Interaction partners of C-terminally FLAG-HA-tagged FAM98A in human HEK293 Flp-In T-REx cells

FAM98A is one of three FAM98 paralogs that associate with the human tRNA ligase complex, whose catalytic subunit RTCB seals spliced tRNA halves and XBP1 mRNA. In this experiment, FAM98A with a C-terminal FLAG-HA tag was induced with doxycycline from a stably integrated construct and captured on anti-FLAG beads. Parental cells without any construct, processed the same way, serve as the control for proteins that bind the beads nonspecifically.

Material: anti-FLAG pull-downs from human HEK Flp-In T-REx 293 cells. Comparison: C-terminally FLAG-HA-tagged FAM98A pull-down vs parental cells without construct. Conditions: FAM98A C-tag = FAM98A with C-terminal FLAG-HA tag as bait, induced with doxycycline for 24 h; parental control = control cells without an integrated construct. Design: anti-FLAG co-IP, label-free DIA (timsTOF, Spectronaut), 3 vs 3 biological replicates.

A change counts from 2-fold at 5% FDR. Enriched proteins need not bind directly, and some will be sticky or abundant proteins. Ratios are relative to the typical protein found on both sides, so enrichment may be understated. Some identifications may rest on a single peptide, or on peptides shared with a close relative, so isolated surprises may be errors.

Of 8911 proteins tested, 20 were enriched.

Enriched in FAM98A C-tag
KIFBP KIF-binding protein — 16-fold, 3/3 agree, q=8e-09
FAM98A Protein FAM98A — 15-fold, 3/3 agree, q=8e-09
PRMT1 Protein arginine N-methyltransferase 1 — 15-fold, 3/3 agree, q=8e-09
CACYBP Calcyclin-binding protein — 14-fold, 3/3 agree, q=8e-09
SCCPDH Saccharopine dehydrogenase-like oxidoreductase — 12-fold, 3/3 agree, q=8e-08
RTRAF RNA transcription, translation and transport factor protein — 9.9-fold, 3/3 agree, q=5e-07
DDX1 ATP-dependent RNA helicase DDX1 — 9.6-fold, 3/3 agree, q=3e-08
RTCB RNA-splicing ligase RtcB homolog — 9.5-fold, 3/3 agree, q=6e-09
FKBP5 Peptidyl-prolyl cis-trans isomerase FKBP5 — 5.1-fold, 3/3 agree, q=2e-06
PTGES3 Prostaglandin E synthase 3 — 3.6-fold, 3/3 agree, q=6e-06
SMYD2 N-lysine methyltransferase SMYD2 — 3.5-fold, 3/3 agree, q=5e-06
HSP90AA1 Heat shock protein HSP 90-alpha — 3.2-fold, 3/3 agree, q=2e-06
PBX3 Pre-B-cell leukemia transcription factor 3 — 2.7-fold, 2/2 agree, q=0.001
N4BP2 NEDD4-binding protein 2 — 2.6-fold, 3/3 agree, q=4e-06
PTGES2 Prostaglandin E synthase 2 — 2.5-fold, 3/3 agree, q=2e-06
SERPINH1 Serpin H1 — 2.3-fold, 3/3 agree, q=5e-05
HSP90AB1 Heat shock protein HSP 90-beta — 2.2-fold, 3/3 agree, q=1e-05
RDH13 Retinol dehydrogenase 13 — 2.2-fold, 3/3 agree, q=2e-06
ATXN2 Ataxin-2 — 2-fold, 3/3 agree, q=2e-05
LSM12 Protein LSM12 — 2-fold, 3/3 agree, q=1e-05

KIFBP, PRMT1 and CACYBP are enriched about as strongly as the bait itself, and the tRNA ligase complex subunits RTRAF, DDX1 and RTCB follow closely. A set of HSP90 chaperone-system proteins is also enriched: HSP90AA1, HSP90AB1, FKBP5 and PTGES3. This is common for an overexpressed tagged bait.